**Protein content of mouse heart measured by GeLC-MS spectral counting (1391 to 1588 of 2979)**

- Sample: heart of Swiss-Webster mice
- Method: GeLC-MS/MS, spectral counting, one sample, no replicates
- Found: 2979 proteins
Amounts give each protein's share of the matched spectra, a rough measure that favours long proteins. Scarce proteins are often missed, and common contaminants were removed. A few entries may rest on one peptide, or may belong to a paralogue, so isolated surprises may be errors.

{"gene": "1810034K20Rik", "protein id": "IPI00112138", "description": "Magnesium-dependent phosphatase 1", "abundance (%)": 0.012}
{"gene": "Bola3", "protein id": "Q8CEI1", "description": "BolA-like protein 3", "abundance (%)": 0.012}
{"gene": "Cox7a2l", "protein id": "IPI00115949", "description": "Cox7a2l protein", "abundance (%)": 0.012}
{"gene": "Nudt8", "protein id": "Q9CR24", "description": "Mitochondrial coenzyme A diphosphatase NUDT8", "abundance (%)": 0.012}
{"gene": "Stom", "protein id": "P54116", "description": "Stomatin", "abundance (%)": 0.012}
{"gene": "Tmem11", "protein id": "Q8BK08", "description": "Transmembrane protein 11, mitochondrial", "abundance (%)": 0.012}
{"gene": "Tceb2", "protein id": "IPI00131224", "description": "Transcription elongation factor B polypeptide 2", "abundance (%)": 0.012}
{"gene": "Pptc7", "protein id": "Q6NVE9", "description": "Protein phosphatase PTC7 homolog", "abundance (%)": 0.012}
{"gene": "Aldob", "protein id": "Q91Y97", "description": "Fructose-bisphosphate aldolase B", "abundance (%)": 0.012}
{"gene": "Rps9", "protein id": "Q6ZWN5", "description": "Small ribosomal subunit protein uS4", "abundance (%)": 0.012}
{"gene": "Cpped1", "protein id": "Q8BFS6", "description": "Serine/threonine-protein phosphatase CPPED1", "abundance (%)": 0.012}
{"gene": "Rpl7", "protein id": "P14148", "description": "Large ribosomal subunit protein uL30", "abundance (%)": 0.012}
{"gene": "Gm5044", "protein id": "IPI00265107", "description": "hypothetical protein isoform 2", "abundance (%)": 0.012}
{"gene": "Mical1", "protein id": "Q8VDP3", "description": "[F-actin]-monooxygenase MICAL1", "abundance (%)": 0.012}
{"gene": "Ccdc58", "protein id": "IPI00153794", "description": "Coiled-coil domain-containing protein 58", "abundance (%)": 0.012}
{"gene": "Ykt6", "protein id": "Q9CQW1", "description": "Synaptobrevin homolog YKT6", "abundance (%)": 0.012}
{"gene": "As3mt", "protein id": "Q91WU5", "description": "Arsenite methyltransferase", "abundance (%)": 0.012}
{"gene": "1110020P15Rik", "protein id": "IPI00153381", "description": "Cytochrome b-c1 complex subunit 9", "abundance (%)": 0.012}
{"gene": "Tpmt", "protein id": "O55060", "description": "Thiopurine S-methyltransferase", "abundance (%)": 0.012}
{"gene": "Gstp1", "protein id": "P19157", "description": "Glutathione S-transferase P 1", "abundance (%)": 0.012}
{"gene": "Abhd14b", "protein id": "Q8VCR7", "description": "Putative protein-lysine deacylase ABHD14B", "abundance (%)": 0.012}
{"gene": "Atp6v1b2", "protein id": "P62814", "description": "V-type proton ATPase subunit B, brain isoform", "abundance (%)": 0.012}
{"gene": "Gpx3", "protein id": "P46412", "description": "Glutathione peroxidase 3", "abundance (%)": 0.012}
{"gene": "Atpaf1", "protein id": "Q811I0", "description": "ATP synthase mitochondrial F1 complex assembly factor 1", "abundance (%)": 0.012}
{"gene": "Hcfc1", "protein id": "Q61191", "description": "Host cell factor 1", "abundance (%)": 0.012}
{"gene": "Txndc12", "protein id": "Q9CQU0", "description": "Thioredoxin domain-containing protein 12", "abundance (%)": 0.012}
{"gene": "Tmem111", "protein id": "IPI00116077", "description": "Transmembrane protein 111", "abundance (%)": 0.012}
{"gene": "Vps26a", "protein id": "P40336", "description": "Vacuolar protein sorting-associated protein 26A", "abundance (%)": 0.012}
{"gene": "Denr", "protein id": "Q9CQJ6", "description": "Density-regulated protein", "abundance (%)": 0.012}
{"gene": "Ppp1r7", "protein id": "Q3UM45", "description": "Protein phosphatase 1 regulatory subunit 7", "abundance (%)": 0.012}
{"gene": "Gnpat", "protein id": "P98192", "description": "Dihydroxyacetone phosphate acyltransferase", "abundance (%)": 0.012}
{"gene": "Khsrp", "protein id": "Q3U0V1", "description": "Far upstream element-binding protein 2", "abundance (%)": 0.012}
{"gene": "Ssb", "protein id": "P32067", "description": "Lupus La protein homolog", "abundance (%)": 0.012}
{"gene": "Tom1", "protein id": "O88746", "description": "Target of Myb1 membrane trafficking protein", "abundance (%)": 0.012}
{"gene": "March5", "protein id": "IPI00131895", "description": "E3 ubiquitin-protein ligase MARCH5", "abundance (%)": 0.012}
{"gene": "Glrx5", "protein id": "Q80Y14", "description": "Glutaredoxin-related protein 5, mitochondrial", "abundance (%)": 0.012}
{"gene": "Rpl15", "protein id": "Q9CZM2", "description": "Large ribosomal subunit protein eL15", "abundance (%)": 0.012}
{"gene": "Rps7", "protein id": "P62082", "description": "Small ribosomal subunit protein eS7", "abundance (%)": 0.012}
{"gene": "Acyp2", "protein id": "P56375", "description": "Acylphosphatase-2", "abundance (%)": 0.012}
{"gene": "Ndufb3", "protein id": "Q9CQZ6", "description": "NADH dehydrogenase [ubiquinone] 1 beta subcomplex subunit 3", "abundance (%)": 0.012}
{"gene": "Kif13b", "protein id": "IPI00761751", "description": "kinesin family member 13B", "abundance (%)": 0.012}
{"gene": "Ranbp1", "protein id": "P34022", "description": "Ran-specific GTPase-activating protein", "abundance (%)": 0.012}
{"gene": "Cpd", "protein id": "O89001", "description": "Carboxypeptidase D", "abundance (%)": 0.012}
{"gene": "Rasl2-9", "protein id": "Q61820", "description": "GTP-binding nuclear protein Ran, testis-specific isoform", "abundance (%)": 0.012}
{"gene": "Pafah1b2", "protein id": "Q61206", "description": "Platelet-activating factor acetylhydrolase IB subunit alpha2", "abundance (%)": 0.012}
{"gene": "Rps17", "protein id": "P63276", "description": "Small ribosomal subunit protein eS17", "abundance (%)": 0.012}
{"gene": "Tmx1", "protein id": "Q8VBT0", "description": "Thioredoxin-related transmembrane protein 1", "abundance (%)": 0.012}
{"gene": "Phpt1", "protein id": "Q9DAK9", "description": "14 kDa phosphohistidine phosphatase", "abundance (%)": 0.012}
{"gene": "Pabpc1", "protein id": "P29341", "description": "Polyadenylate-binding protein 1", "abundance (%)": 0.012}
{"gene": "Add1", "protein id": "Q9QYC0", "description": "Alpha-adducin", "abundance (%)": 0.012}
{"gene": "Pik3r4", "protein id": "Q8VD65", "description": "Phosphoinositide 3-kinase regulatory subunit 4", "abundance (%)": 0.012}
{"gene": "Myl4", "protein id": "P09541", "description": "Myosin light chain 4", "abundance (%)": 0.012}
{"gene": "Nudc", "protein id": "O35685", "description": "Nuclear migration protein nudC", "abundance (%)": 0.012}
{"gene": "Rhot1", "protein id": "Q8BG51", "description": "Mitochondrial Rho GTPase 1", "abundance (%)": 0.012}
{"gene": "Pcyox1", "protein id": "Q9CQF9", "description": "Prenylcysteine oxidase 1", "abundance (%)": 0.012}
{"gene": "D6Wsu116e", "protein id": "IPI00468516", "description": "Protein FAM21", "abundance (%)": 0.012}
{"gene": "Rps11", "protein id": "P62281", "description": "Small ribosomal subunit protein uS17", "abundance (%)": 0.012}
{"gene": "Prmt1", "protein id": "Q9JIF0", "description": "Protein arginine N-methyltransferase 1", "abundance (%)": 0.012}
{"gene": "Txn1", "protein id": "IPI00226993", "description": "Thioredoxin", "abundance (%)": 0.012}
{"gene": "Ogfr", "protein id": "Q99PG2", "description": "Opioid growth factor receptor", "abundance (%)": 0.012}
{"gene": "Eif3e", "protein id": "P60229", "description": "Eukaryotic translation initiation factor 3 subunit E", "abundance (%)": 0.012}
{"gene": "Snap23", "protein id": "O09044", "description": "Synaptosomal-associated protein 23", "abundance (%)": 0.012}
{"gene": "Ube2m", "protein id": "P61082", "description": "NEDD8-conjugating enzyme Ubc12", "abundance (%)": 0.012}
{"gene": "Ipo4", "protein id": "Q8VI75", "description": "Importin-4", "abundance (%)": 0.012}
{"gene": "Rplp2", "protein id": "P99027", "description": "Large ribosomal subunit protein P2", "abundance (%)": 0.012}
{"gene": "Mesdc2", "protein id": "IPI00349285", "description": "Mesoderm development candidate 2", "abundance (%)": 0.012}
{"gene": "Ncstn", "protein id": "P57716", "description": "Nicastrin", "abundance (%)": 0.012}
{"gene": "Tnpo1", "protein id": "Q8BFY9", "description": "Transportin-1", "abundance (%)": 0.012}
{"gene": "Mvp", "protein id": "Q9EQK5", "description": "Major vault protein", "abundance (%)": 0.012}
{"gene": "Mrps15", "protein id": "Q9DC71", "description": "Small ribosomal subunit protein uS15m", "abundance (%)": 0.012}
{"gene": "Nt5dc3", "protein id": "Q3UHB1", "description": "5'-nucleotidase domain-containing protein 3", "abundance (%)": 0.012}
{"gene": "Rps5", "protein id": "P97461", "description": "Small ribosomal subunit protein uS7", "abundance (%)": 0.012}
{"gene": "2310028O11Rik", "protein id": "IPI00270788", "description": "UPF0327 protein C1orf151 homolog", "abundance (%)": 0.012}
{"gene": "Taok1", "protein id": "Q5F2E8", "description": "Serine/threonine-protein kinase TAO1", "abundance (%)": 0.012}
{"gene": "Ccdc90a", "protein id": "IPI00110180", "description": "Coiled-coil domain-containing protein 90A, mitochondrial", "abundance (%)": 0.012}
{"gene": "Tuba8", "protein id": "Q9JJZ2", "description": "Tubulin alpha-8 chain", "abundance (%)": 0.012}
{"gene": "Synj1", "protein id": "Q8CHC4", "description": "Synaptojanin-1", "abundance (%)": 0.012}
{"gene": "Gpsn2", "protein id": "IPI00262743", "description": "Synaptic glycoprotein SC2", "abundance (%)": 0.012}
{"gene": "Tmx3", "protein id": "Q8BXZ1", "description": "Protein disulfide-isomerase TMX3", "abundance (%)": 0.012}
{"gene": "Cfl1", "protein id": "P18760", "description": "Cofilin-1", "abundance (%)": 0.012}
{"gene": "Fubp1", "protein id": "Q91WJ8", "description": "Far upstream element-binding protein 1", "abundance (%)": 0.012}
{"gene": "Erp44", "protein id": "Q9D1Q6", "description": "Endoplasmic reticulum resident protein 44", "abundance (%)": 0.012}
{"gene": "LOC100044204", "protein id": "IPI00623845", "description": "Selenium-binding protein 1", "abundance (%)": 0.012}
{"gene": "Kctd12", "protein id": "Q6WVG3", "description": "BTB/POZ domain-containing protein KCTD12", "abundance (%)": 0.012}
{"gene": "2700060E02Rik", "protein id": "IPI00132456", "description": "UPF0568 protein C14orf166 homolog", "abundance (%)": 0.012}
{"gene": "Ube4a", "protein id": "E9Q735", "description": "Ubiquitin conjugation factor E4 A", "abundance (%)": 0.012}
{"gene": "Tmem14c", "protein id": "Q9CQN6", "description": "Transmembrane protein 14C", "abundance (%)": 0.012}
{"gene": "B230339M05Rik", "protein id": "IPI00663802", "description": "Novel protein", "abundance (%)": 0.012}
{"gene": "Bpnt1", "protein id": "Q9Z0S1", "description": "3'(2'),5'-bisphosphate nucleotidase 1", "abundance (%)": 0.012}
{"gene": "Acy1", "protein id": "Q99JW2", "description": "Aminoacylase-1", "abundance (%)": 0.012}
{"gene": "Serping1", "protein id": "P97290", "description": "Plasma protease C1 inhibitor", "abundance (%)": 0.012}
{"gene": "Ptgfrn", "protein id": "Q9WV91", "description": "Prostaglandin F2 receptor negative regulator", "abundance (%)": 0.012}
{"gene": "Nudt2", "protein id": "P56380", "description": "Bis(5'-nucleosyl)-tetraphosphatase [asymmetrical]", "abundance (%)": 0.012}
{"gene": "Hc", "protein id": "IPI00330833", "description": "Complement C5", "abundance (%)": 0.012}
{"gene": "Ethe1", "protein id": "Q9DCM0", "description": "Persulfide dioxygenase ETHE1, mitochondrial", "abundance (%)": 0.012}
{"gene": "Fam129b", "protein id": "IPI00330695", "description": "Niban-like protein 1", "abundance (%)": 0.012}
{"gene": "Acss2", "protein id": "Q9QXG4", "description": "Acetyl-coenzyme A synthetase, cytoplasmic", "abundance (%)": 0.012}
{"gene": "Fryl", "protein id": "IPI00817011", "description": "furry homolog-like isoform 1", "abundance (%)": 0.012}
{"gene": "Mccc2", "protein id": "Q3ULD5", "description": "Methylcrotonoyl-CoA carboxylase beta chain, mitochondrial", "abundance (%)": 0.012}
{"gene": "Pabpc4", "protein id": "IPI00172364", "description": "Poly(A) binding protein, cytoplasmic 4", "abundance (%)": 0.012}
{"gene": "D2hgdh", "protein id": "Q8CIM3", "description": "D-2-hydroxyglutarate dehydrogenase, mitochondrial", "abundance (%)": 0.011}
{"gene": "Usmg5", "protein id": "IPI00624653", "description": "Up-regulated during skeletal muscle growth protein 5", "abundance (%)": 0.011}
{"gene": "Trio", "protein id": "Q0KL02", "description": "Triple functional domain protein", "abundance (%)": 0.011}
{"gene": "Pdap1", "protein id": "Q3UHX2", "description": "28 kDa heat- and acid-stable phosphoprotein", "abundance (%)": 0.011}
{"gene": "Mapre3", "protein id": "Q6PER3", "description": "Microtubule-associated protein RP/EB family member 3", "abundance (%)": 0.011}
{"gene": "Hook3", "protein id": "Q8BUK6", "description": "Protein Hook homolog 3", "abundance (%)": 0.011}
{"gene": "Oxr1", "protein id": "Q4KMM3", "description": "Oxidation resistance protein 1", "abundance (%)": 0.011}
{"gene": "Stt3b", "protein id": "Q3TDQ1", "description": "Dolichyl-diphosphooligosaccharide--protein glycosyltransferase subunit STT3B", "abundance (%)": 0.011}
{"gene": "Anapc1", "protein id": "P53995", "description": "Anaphase-promoting complex subunit 1", "abundance (%)": 0.011}
{"gene": "2310076L09Rik", "protein id": "IPI00226181", "description": "Lipid storage droplet protein 5", "abundance (%)": 0.011}
{"gene": "Popdc2", "protein id": "Q9ES82", "description": "Popeye domain-containing protein 2", "abundance (%)": 0.011}
{"gene": "Dip2b", "protein id": "Q3UH60", "description": "Disco-interacting protein 2 homolog B", "abundance (%)": 0.011}
{"gene": "Arhgef2", "protein id": "Q60875", "description": "Rho guanine nucleotide exchange factor 2", "abundance (%)": 0.011}
{"gene": "Slc44a2", "protein id": "Q8BY89", "description": "Choline transporter-like protein 2", "abundance (%)": 0.011}
{"gene": "Klc1", "protein id": "O88447", "description": "Kinesin light chain 1", "abundance (%)": 0.011}
{"gene": "Pdk4", "protein id": "O70571", "description": "[Pyruvate dehydrogenase (acetyl-transferring)] kinase isozyme 4, mitochondrial", "abundance (%)": 0.011}
{"gene": "Col1a1", "protein id": "P11087", "description": "Collagen alpha-1(I) chain", "abundance (%)": 0.011}
{"gene": "Mrps7", "protein id": "Q80X85", "description": "Small ribosomal subunit protein uS7m", "abundance (%)": 0.011}
{"gene": "Wars2", "protein id": "Q9CYK1", "description": "Tryptophan--tRNA ligase, mitochondrial", "abundance (%)": 0.011}
{"gene": "Samd9l", "protein id": "Q69Z37", "description": "Sterile alpha motif domain-containing protein 9-like", "abundance (%)": 0.011}
{"gene": "Gm9803", "protein id": "IPI00133167", "description": "Mitochondrial import inner membrane translocase subunit Tim16", "abundance (%)": 0.011}
{"gene": "Mrpl2", "protein id": "Q9D773", "description": "Large ribosomal subunit protein uL2m", "abundance (%)": 0.011}
{"gene": "LOC100047628", "protein id": "IPI00406213", "description": "similar to Chain L, Structural Basis Of Antigen Mimicry In A Clinically Relevant Melanoma Antigen System isoform 1", "abundance (%)": 0.011}
{"gene": "Nek9", "protein id": "Q8K1R7", "description": "Serine/threonine-protein kinase Nek9", "abundance (%)": 0.011}
{"gene": "Ctnna3", "protein id": "Q65CL1", "description": "Catenin alpha-3", "abundance (%)": 0.011}
{"gene": "Prkab2", "protein id": "Q6PAM0", "description": "5'-AMP-activated protein kinase subunit beta-2", "abundance (%)": 0.011}
{"gene": "Nqo1", "protein id": "Q64669", "description": "NAD(P)H dehydrogenase [quinone] 1", "abundance (%)": 0.011}
{"gene": "Mrps30", "protein id": "Q9D0G0", "description": "Large ribosomal subunit protein mL65", "abundance (%)": 0.011}
{"gene": "Tppp3", "protein id": "Q9CRB6", "description": "Tubulin polymerization-promoting protein family member 3", "abundance (%)": 0.011}
{"gene": "Ppm1b", "protein id": "P36993", "description": "Protein phosphatase 1B", "abundance (%)": 0.011}
{"gene": "Dcakd", "protein id": "Q8BHC4", "description": "Dephospho-CoA kinase domain-containing protein", "abundance (%)": 0.011}
{"gene": "Oxsm", "protein id": "Q9D404", "description": "3-oxoacyl-[acyl-carrier-protein] synthase, mitochondrial", "abundance (%)": 0.011}
{"gene": "Dock6", "protein id": "Q8VDR9", "description": "Dedicator of cytokinesis protein 6", "abundance (%)": 0.011}
{"gene": "Ggct", "protein id": "Q9D7X8", "description": "Gamma-glutamylcyclotransferase", "abundance (%)": 0.011}
{"gene": "Mrps35", "protein id": "Q8BJZ4", "description": "Small ribosomal subunit protein mS35", "abundance (%)": 0.011}
{"gene": "Dnaja4", "protein id": "Q9JMC3", "description": "DnaJ homolog subfamily A member 4", "abundance (%)": 0.011}
{"gene": "2010305A19Rik", "protein id": "IPI00121834", "description": "Hcp beta-lactamase-like protein C1orf163 homolog", "abundance (%)": 0.011}
{"gene": "Ndufaf1", "protein id": "Q9CWX2", "description": "Complex I intermediate-associated protein 30, mitochondrial", "abundance (%)": 0.011}
{"gene": "Sypl", "protein id": "IPI00114256", "description": "Synaptophysin-like protein 1", "abundance (%)": 0.011}
{"gene": "Msrb3", "protein id": "Q8BU85", "description": "Methionine-R-sulfoxide reductase B3, mitochondrial", "abundance (%)": 0.011}
{"gene": "Strn3", "protein id": "Q9ERG2", "description": "Striatin-3", "abundance (%)": 0.011}
{"gene": "Pgrmc2", "protein id": "Q80UU9", "description": "Membrane-associated progesterone receptor component 2", "abundance (%)": 0.011}
{"gene": "Anp32b", "protein id": "Q9EST5", "description": "Acidic leucine-rich nuclear phosphoprotein 32 family member B", "abundance (%)": 0.011}
{"gene": "Diap2", "protein id": "IPI00280961", "description": "diaphanous homolog 2 isoform 2", "abundance (%)": 0.011}
{"gene": "Snx3", "protein id": "O70492", "description": "Sorting nexin-3", "abundance (%)": 0.011}
{"gene": "LOC100045958", "protein id": "IPI00118447", "description": "Transcriptional activator protein Pur-alpha", "abundance (%)": 0.011}
{"gene": "Rpl10a", "protein id": "P53026", "description": "Large ribosomal subunit protein uL1", "abundance (%)": 0.011}
{"gene": "Pea15a", "protein id": "IPI00121013", "description": "Astrocytic phosphoprotein PEA-15", "abundance (%)": 0.011}
{"gene": "Rpl6", "protein id": "P47911", "description": "Large ribosomal subunit protein eL6", "abundance (%)": 0.011}
{"gene": "Hras1", "protein id": "IPI00121071", "description": "", "abundance (%)": 0.011}
{"gene": "Sec24a", "protein id": "Q3U2P1", "description": "Protein transport protein Sec24A", "abundance (%)": 0.011}
{"gene": "Atp13a1", "protein id": "Q9EPE9", "description": "Endoplasmic reticulum transmembrane helix translocase", "abundance (%)": 0.011}
{"gene": "Lrrc59", "protein id": "Q922Q8", "description": "Leucine-rich repeat-containing protein 59", "abundance (%)": 0.011}
{"gene": "Uchl4", "protein id": "P58321", "description": "Ubiquitin carboxyl-terminal hydrolase isozyme L4", "abundance (%)": 0.011}
{"gene": "Dhx30", "protein id": "Q99PU8", "description": "ATP-dependent RNA helicase DHX30", "abundance (%)": 0.011}
{"gene": "Asna1", "protein id": "IPI00624501", "description": "Arsenical pump-driving ATPase", "abundance (%)": 0.011}
{"gene": "Lzic", "protein id": "Q8K3C3", "description": "Protein LZIC", "abundance (%)": 0.011}
{"gene": "Cdc37", "protein id": "Q61081", "description": "Hsp90 co-chaperone Cdc37", "abundance (%)": 0.011}
{"gene": "Atxn2l", "protein id": "Q7TQH0", "description": "Ataxin-2-like protein", "abundance (%)": 0.011}
{"gene": "Pitpnb", "protein id": "P53811", "description": "Phosphatidylinositol transfer protein beta isoform", "abundance (%)": 0.011}
{"gene": "Eftud1", "protein id": "IPI00453532", "description": "Elongation factor Tu GTP-binding domain-containing protein 1", "abundance (%)": 0.011}
{"gene": "Uba3", "protein id": "Q8C878", "description": "NEDD8-activating enzyme E1 catalytic subunit", "abundance (%)": 0.011}
{"gene": "Surf4", "protein id": "Q64310", "description": "Surfeit locus protein 4", "abundance (%)": 0.011}
{"gene": "Nae1", "protein id": "Q8VBW6", "description": "NEDD8-activating enzyme E1 regulatory subunit", "abundance (%)": 0.011}
{"gene": "IPI00134378", "protein id": "IPI00134378", "description": "25 kDa protein", "abundance (%)": 0.011}
{"gene": "Dcps", "protein id": "Q9DAR7", "description": "m7GpppX diphosphatase", "abundance (%)": 0.011}
{"gene": "Sf3b3", "protein id": "Q921M3", "description": "Splicing factor 3B subunit 3", "abundance (%)": 0.011}
{"gene": "Rpl30", "protein id": "P62889", "description": "Large ribosomal subunit protein eL30", "abundance (%)": 0.011}
{"gene": "Tiprl", "protein id": "Q8BH58", "description": "TIP41-like protein", "abundance (%)": 0.011}
{"gene": "Plcb3", "protein id": "P51432", "description": "1-phosphatidylinositol 4,5-bisphosphate phosphodiesterase beta-3", "abundance (%)": 0.011}
{"gene": "Btf3l4", "protein id": "Q9CQH7", "description": "Transcription factor BTF3 homolog 4", "abundance (%)": 0.011}
{"gene": "Coasy", "protein id": "Q9DBL7", "description": "Bifunctional coenzyme A synthase", "abundance (%)": 0.011}
{"gene": "Nup205", "protein id": "IPI00929832", "description": "nucleoporin 205", "abundance (%)": 0.011}
{"gene": "LOC100048397", "protein id": "IPI00407954", "description": "Ras-related protein Rap-1b", "abundance (%)": 0.011}
{"gene": "Mybbp1a", "protein id": "Q7TPV4", "description": "Myb-binding protein 1A", "abundance (%)": 0.011}
{"gene": "Vasp", "protein id": "P70460", "description": "Vasodilator-stimulated phosphoprotein", "abundance (%)": 0.011}
{"gene": "Gm10321", "protein id": "IPI00122413", "description": "60S ribosomal protein L9", "abundance (%)": 0.011}
{"gene": "LOC100047658", "protein id": "IPI00187443", "description": "Eukaryotic translation initiation factor 5", "abundance (%)": 0.011}
{"gene": "Dhrs1", "protein id": "Q99L04", "description": "Dehydrogenase/reductase SDR family member 1", "abundance (%)": 0.011}
{"gene": "Hars", "protein id": "IPI00116991", "description": "Histidyl-tRNA synthetase, cytoplasmic", "abundance (%)": 0.011}
{"gene": "Col6a3", "protein id": "IPI00830749", "description": "Col6a3 protein", "abundance (%)": 0.011}
{"gene": "Manf", "protein id": "Q9CXI5", "description": "Mesencephalic astrocyte-derived neurotrophic factor", "abundance (%)": 0.011}
{"gene": "Mon2", "protein id": "Q80TL7", "description": "Protein MON2 homolog", "abundance (%)": 0.011}
{"gene": "Sars", "protein id": "IPI00225307", "description": "Seryl-aminoacyl-tRNA synthetase, isoform CRA_b", "abundance (%)": 0.011}
{"gene": "Cc2d1b", "protein id": "Q8BRN9", "description": "Coiled-coil and C2 domain-containing protein 1B", "abundance (%)": 0.011}
{"gene": "Myl6", "protein id": "Q60605", "description": "Myosin light polypeptide 6", "abundance (%)": 0.011}
{"gene": "Pgrmc1", "protein id": "O55022", "description": "Membrane-associated progesterone receptor component 1", "abundance (%)": 0.011}
{"gene": "Rpl12", "protein id": "P35979", "description": "Large ribosomal subunit protein uL11", "abundance (%)": 0.011}
{"gene": "Ftl2", "protein id": "IPI00228379", "description": "Ferritin light chain 2", "abundance (%)": 0.011}
{"gene": "mCG_130059", "protein id": "IPI00222546", "description": "60S ribosomal protein L22", "abundance (%)": 0.011}
{"gene": "Hip1r", "protein id": "Q9JKY5", "description": "Huntingtin-interacting protein 1-related protein", "abundance (%)": 0.011}
{"gene": "Ankfy1", "protein id": "Q810B6", "description": "Rabankyrin-5", "abundance (%)": 0.011}
{"gene": "Csnk2a1", "protein id": "Q60737", "description": "Casein kinase II subunit alpha", "abundance (%)": 0.011}
{"gene": "Arf6", "protein id": "P62331", "description": "ADP-ribosylation factor 6", "abundance (%)": 0.011}
{"gene": "Isyna1", "protein id": "Q9JHU9", "description": "Inositol-3-phosphate synthase 1", "abundance (%)": 0.011}
{"gene": "Gm9769", "protein id": "IPI00127989", "description": "Prostaglandin E synthase 3", "abundance (%)": 0.011}
{"gene": "Eif4e", "protein id": "P63073", "description": "Eukaryotic translation initiation factor 4E", "abundance (%)": 0.011}
{"gene": "Twf2", "protein id": "Q9Z0P5", "description": "Twinfilin-2", "abundance (%)": 0.011}